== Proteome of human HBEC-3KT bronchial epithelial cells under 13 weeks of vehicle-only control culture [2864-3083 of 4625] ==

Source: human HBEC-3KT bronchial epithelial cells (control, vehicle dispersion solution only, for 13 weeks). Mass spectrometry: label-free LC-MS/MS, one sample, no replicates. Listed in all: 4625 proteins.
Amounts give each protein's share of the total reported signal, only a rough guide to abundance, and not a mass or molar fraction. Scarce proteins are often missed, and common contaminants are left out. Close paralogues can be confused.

Rank	Symbol	Description	Amount (ppm)
2864	TRNT1	CCA tRNA nucleotidyltransferase 1, mitochondrial	13
2865	GNA13	Guanine nucleotide-binding protein subunit alpha-13	13
2866	UBE4B	Ubiquitin conjugation factor E4 B	13
2867	NDUFB11	NADH dehydrogenase [ubiquinone] 1 beta subcomplex subunit 11, mitochondrial	13
2868	ADPGK	ADP-dependent glucokinase	13
2869	CKB	Creatine kinase B-type	13
2870	DLGAP5	Disks large-associated protein 5	13
2871	RNF14	E3 ubiquitin-protein ligase RNF14	13
2872	KIF4A	Chromosome-associated kinesin KIF4A	13
2873	MVB12A	Multivesicular body subunit 12A	13
2874	ADD1	Alpha-adducin	13
2875	ERI1	3'-5' exoribonuclease 1	13
2876	FAS	Tumor necrosis factor receptor superfamily member 6	13
2877	GSK3A	Glycogen synthase kinase-3 alpha	13
2878	NOL9	Polynucleotide 5'-hydroxyl-kinase NOL9	13
2879	CSTF2T	Cleavage stimulation factor subunit 2 tau variant	13
2880	MRPL58	Large ribosomal subunit protein mL62	13
2881	CDA	Cytidine deaminase	13
2882	THOC2	THO complex subunit 2	13
2883	LSM1	U6 snRNA-associated Sm-like protein LSm1	13
2884	LUC7L	Putative RNA-binding protein Luc7-like 1	13
2885	IRAK1	Interleukin-1 receptor-associated kinase 1	13
2886	AMFR	E3 ubiquitin-protein ligase AMFR	13
2887	VARS2	Valine--tRNA ligase, mitochondrial	13
2888	PLCH2	1-phosphatidylinositol 4,5-bisphosphate phosphodiesterase eta-2	13
2889	METTL1	tRNA (guanine-N(7)-)-methyltransferase	13
2890	RNF181	E3 ubiquitin-protein ligase RNF181	13
2891	VPS16	Vacuolar protein sorting-associated protein 16 homolog	13
2892	RTCA	RNA 3'-terminal phosphate cyclase	13
2893	MRPL40	Large ribosomal subunit protein mL40	13
2894	NCKIPSD	NCK-interacting protein with SH3 domain	13
2895	CDC42SE2	CDC42 small effector protein 2	13
2896	BMAL2	Basic helix-loop-helix ARNT-like protein 2	13
2897	AHR	Aryl hydrocarbon receptor	13
2898	NCK1	SH2/SH3 adapter protein NCK1	13
2899	PCYT2	Ethanolamine-phosphate cytidylyltransferase	13
2900	MSRA	Mitochondrial peptide methionine sulfoxide reductase	13
2901	CUX1	Homeobox protein cut-like 1	12
2902	PTRHD1	Putative peptidyl-tRNA hydrolase PTRHD1	12
2903	TRUB1	Pseudouridylate synthase TRUB1	12
2904	LSM5	U6 snRNA-associated Sm-like protein LSm5	12
2905	GOLIM4	Golgi integral membrane protein 4	12
2906	MAD1L1	Mitotic spindle assembly checkpoint protein MAD1	12
2907	YLPM1	YLP motif-containing protein 1	12
2908	STAG2	Cohesin subunit SA-2	12
2909	LYRM4	LYR motif-containing protein 4	12
2910	BCL2L13	Bcl-2-like protein 13	12
2911	TTN	Titin	12
2912	EPHA1	Ephrin type-A receptor 1	12
2913	VPS13C	Intermembrane lipid transfer protein VPS13C	12
2914	COG5	Conserved oligomeric Golgi complex subunit 5	12
2915	DDX41	Probable ATP-dependent RNA helicase DDX41	12
2916	CD276	CD276 antigen	12
2917	ABLIM1	Actin-binding LIM protein 1	12
2918	MRPL2	Large ribosomal subunit protein uL2m	12
2919	IFT25	Intraflagellar transport protein 25 homolog	12
2920	NUP88	Nuclear pore complex protein Nup88	12
2921	ZMYND8	MYND-type zinc finger-containing chromatin reader ZMYND8	12
2922	STIM1	Stromal interaction molecule 1	12
2923	ADAM9	Disintegrin and metalloproteinase domain-containing protein 9	12
2924	KIZ	Centrosomal protein kizuna	12
2925	VIM	Vimentin	12
2926	CAMSAP2	Calmodulin-regulated spectrin-associated protein 2	12
2927	MRPL21	Large ribosomal subunit protein bL21m	12
2928	DTX3L	E3 ubiquitin-protein ligase DTX3L	12
2929	GLRX5	Glutaredoxin-related protein 5, mitochondrial	12
2930	TSNAX	Translin-associated protein X	12
2931	WASHC5	WASH complex subunit 5	12
2932	MLST8	Target of rapamycin complex subunit LST8	12
2933	CHMP2A	Charged multivesicular body protein 2a	12
2934	PLEKHA1	Pleckstrin homology domain-containing family A member 1	12
2935	PLD3	5'-3' exonuclease PLD3	12
2936	LSM14B	Protein LSM14 homolog B	12
2937	DOCK2	Dedicator of cytokinesis protein 2	12
2938	PIK3R1	Phosphatidylinositol 3-kinase regulatory subunit alpha	12
2939	VPS26B	Vacuolar protein sorting-associated protein 26B	12
2940	SLC38A5	Sodium-coupled neutral amino acid transporter 5	12
2941	TTC4	Tetratricopeptide repeat protein 4	12
2942	DDX50	ATP-dependent RNA helicase DDX50	12
2943	POLR2J/POLR2J3	DNA-directed RNA polymerase II subunit RPB11-a	12
2944	PI4KA	Phosphatidylinositol 4-kinase alpha	12
2945	SPRYD4	SPRY domain-containing protein 4	12
2946	ARID3B	AT-rich interactive domain-containing protein 3B	12
2947	SNAPIN	SNARE-associated protein Snapin	12
2948	NHLRC2	NHL repeat-containing protein 2	12
2949	SRP19	Signal recognition particle 19 kDa protein	12
2950	ISY1	Pre-mRNA-splicing factor ISY1 homolog	12
2951	ZDHHC8	Palmitoyltransferase ZDHHC8	12
2952	TSEN15	tRNA-splicing endonuclease subunit Sen15	12
2953	SSU72	RNA polymerase II subunit A C-terminal domain phosphatase SSU72	12
2954	SCAF11	Protein SCAF11	12
2955	EEFSEC	Selenocysteine-specific elongation factor	12
2956	TIMMDC1	Complex I assembly factor TIMMDC1, mitochondrial	12
2957	MED20	Mediator of RNA polymerase II transcription subunit 20	12
2958	DBT	Lipoamide acyltransferase component of branched-chain alpha-keto acid dehydrogenase complex, mitochondrial	12
2959	LZIC	Protein LZIC	12
2960	BAZ1A	Bromodomain adjacent to zinc finger domain protein 1A	12
2961	LGALS8	Galectin-8	12
2962	RPE	Ribulose-phosphate 3-epimerase	12
2963	GLYR1	Cytokine-like nuclear factor N-PAC	12
2964	CORO1A	Coronin-1A	12
2965	ARL6IP4	ADP-ribosylation factor-like protein 6-interacting protein 4	12
2966	CBL	E3 ubiquitin-protein ligase CBL	12
2967	ZNF598	E3 ubiquitin-protein ligase ZNF598	12
2968	LOXL2	Lysyl oxidase homolog 2	12
2969	NDUFB5	NADH dehydrogenase [ubiquinone] 1 beta subcomplex subunit 5, mitochondrial	12
2970	AAK1	AP2-associated protein kinase 1	12
2971	VRK2	Serine/threonine-protein kinase VRK2	12
2972	NSMF	NMDA receptor synaptonuclear signaling and neuronal migration factor	12
2973	METTL3	N(6)-adenosine-methyltransferase catalytic subunit METTL3	12
2974	MYO5A	Unconventional myosin-Va	12
2975	THEM6	Protein THEM6	12
2976	ARHGEF12	Rho guanine nucleotide exchange factor 12	11
2977	SMARCC2	SWI/SNF complex subunit SMARCC2	11
2978	SLX9	Ribosome biogenesis protein SLX9 homolog	11
2979	DDI2	Protein DDI1 homolog 2	11
2980	MRTFB	Myocardin-related transcription factor B	11
2981	ARHGEF16	Rho guanine nucleotide exchange factor 16	11
2982	ARHGEF7	Rho guanine nucleotide exchange factor 7	11
2983	FLOT1	Flotillin-1	11
2984	ABHD14B	Putative protein-lysine deacylase ABHD14B	11
2985	ZCCHC8	Zinc finger CCHC domain-containing protein 8	11
2986	EEF1A2	Elongation factor 1-alpha 2	11
2987	MRPS9	Small ribosomal subunit protein uS9m	11
2988	SLC7A1	High affinity cationic amino acid transporter 1	11
2989	CCNB1	G2/mitotic-specific cyclin-B1	11
2990	CDK5	Cyclin-dependent kinase 5	11
2991	MRPL47	Large ribosomal subunit protein uL29m	11
2992	UBL4A	Ubiquitin-like protein 4A	11
2993	SIGMAR1	Sigma non-opioid intracellular receptor 1	11
2994	EIF2B1	Translation initiation factor eIF2B subunit alpha	11
2995	TACC1	Transforming acidic coiled-coil-containing protein 1	11
2996	CLPB	Mitochondrial disaggregase	11
2997	PCID2	PCI domain-containing protein 2	11
2998	KRI1	Protein KRI1 homolog	11
2999	ACTR1B	Beta-centractin	11
3000	NFIB	Nuclear factor 1 B-type	11
3001	POLR1G	DNA-directed RNA polymerase I subunit RPA34	11
3002	RBM34	RNA-binding protein 34	11
3003	UTP3	Something about silencing protein 10	11
3004	MTPAP	Poly(A) RNA polymerase, mitochondrial	11
3005	RDH14	Retinol dehydrogenase 14	11
3006	CFL2	Cofilin-2	11
3007	SMARCD1	SWI/SNF-related matrix-associated actin-dependent regulator of chromatin subfamily D member 1	11
3008	EXOC5	Exocyst complex component 5	11
3009	THOC1	THO complex subunit 1	11
3010	AGO2	Protein argonaute-2	11
3011	RMDN3	Regulator of microtubule dynamics protein 3	11
3012	PI4K2A	Phosphatidylinositol 4-kinase type 2-alpha	11
3013	ATXN2	Ataxin-2	11
3014	BCL9L	B-cell CLL/lymphoma 9-like protein	11
3015	ANKRD40	Ankyrin repeat domain-containing protein 40	11
3016	EPHX1	Epoxide hydrolase 1	11
3017	CDKN2AIPNL	CDKN2AIP N-terminal-like protein	11
3018	GPN1	GPN-loop GTPase 1	11
3019	ATP6AP1	V-type proton ATPase subunit S1	11
3020	PRR14L	Protein PRR14L	11
3021	GCSH	Glycine cleavage system H protein, mitochondrial	11
3022	TPBG	Trophoblast glycoprotein	11
3023	ENO2	Gamma-enolase	11
3024	RFC3	Replication factor C subunit 3	11
3025	HIGD2A	HIG1 domain family member 2A, mitochondrial	11
3026	CETN2	Centrin-2	11
3027	MRPS21	Small ribosomal subunit protein bS21m	11
3028	MRPS25	Small ribosomal subunit protein mS25	11
3029	KDSR	3-ketodihydrosphingosine reductase	11
3030	SLC4A1AP	Kanadaptin	11
3031	NELFB	Negative elongation factor B	11
3032	ARHGAP29	Rho GTPase-activating protein 29	11
3033	LARS2	Leucine--tRNA ligase, mitochondrial	11
3034	TBCE	Tubulin-specific chaperone E	11
3035	KIF1C	Kinesin-like protein KIF1C	11
3036	SAP30BP	SAP30-binding protein	11
3037	ACTR5	Actin-related protein 5	11
3038	GID8	Glucose-induced degradation protein 8 homolog	11
3039	PPIL4	Peptidyl-prolyl cis-trans isomerase-like 4	11
3040	MTMR6	Phosphatidylinositol-3,5-bisphosphate 3-phosphatase MTMR6	11
3041	NDUFAF3	NADH dehydrogenase [ubiquinone] 1 alpha subcomplex assembly factor 3	11
3042	DAPK3	Death-associated protein kinase 3	11
3043	POLR1B	DNA-directed RNA polymerase I subunit RPA2	11
3044	H1-4	Histone H1.4	11
3045	EXOC2	Exocyst complex component 2	11
3046	AKAP13	A-kinase anchor protein 13	11
3047	EXOC3	Exocyst complex component 3	11
3048	CORO7	Coronin-7	11
3049	EHBP1L1	EH domain-binding protein 1-like protein 1	11
3050	FOSL2	Fos-related antigen 2	11
3051	RPRD2	Regulation of nuclear pre-mRNA domain-containing protein 2	11
3052	MAP4K5	Mitogen-activated protein kinase kinase kinase kinase 5	11
3053	ESF1	ESF1 homolog	11
3054	SNCG	Gamma-synuclein	11
3055	ARIH1	E3 ubiquitin-protein ligase ARIH1	11
3056	USP24	Ubiquitin carboxyl-terminal hydrolase 24	11
3057	PURB	Transcriptional regulator protein Pur-beta	11
3058	TMEM87A	Transmembrane protein 87A	11
3059	GTF3C5	General transcription factor 3C polypeptide 5	11
3060	SNX9	Sorting nexin-9	11
3061	LARP7	La-related protein 7	11
3062	DERA	Deoxyribose-phosphate aldolase	11
3063	MLKL	Mixed lineage kinase domain-like protein	11
3064	NEK9	Serine/threonine-protein kinase Nek9	11
3065	GADD45GIP1	Large ribosomal subunit protein mL64	11
3066	STAP2	Signal-transducing adaptor protein 2	11
3067	BNC1	Zinc finger protein basonuclin-1	11
3068	BAG5	BAG family molecular chaperone regulator 5	11
3069	CGGBP1	CGG triplet repeat-binding protein 1	11
3070	FKBP11	Peptidyl-prolyl cis-trans isomerase FKBP11	11
3071	COA6	Cytochrome c oxidase assembly factor 6 homolog	11
3072	ISCU	Iron-sulfur cluster assembly enzyme ISCU	11
3073	GET4	Golgi to ER traffic protein 4 homolog	11
3074	PSMG1	Proteasome assembly chaperone 1	11
3075	ACBD6	Acyl-CoA-binding domain-containing protein 6	11
3076	APC	Adenomatous polyposis coli protein	10
3077	GLMN	Glomulin	10
3078	FCHO2	F-BAR domain only protein 2	10
3079	PSME3IP1	PSME3-interacting protein	10
3080	SDF4	45 kDa calcium-binding protein	10
3081	GRK2/GRK3	Beta-adrenergic receptor kinase 1	10
3082	AP2S1	AP-2 complex subunit sigma	10
3083	ORC3	Origin recognition complex subunit 3	10